Title: TG 17:1_34:1

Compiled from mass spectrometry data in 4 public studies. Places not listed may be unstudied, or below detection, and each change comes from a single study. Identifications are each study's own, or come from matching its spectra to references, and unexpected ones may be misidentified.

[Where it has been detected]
* blood serum (Bos taurus)	1 study
* blood plasma (Homo sapiens)	1 study
* feces (Homo sapiens)	1 study
* blood plasma (Mus musculus)	1 study

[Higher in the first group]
* long-chain triglyceride ketogenic diet vs control diet — plasma of mice bearing WM47 human melanoma xenografts — 2.9× (n=7)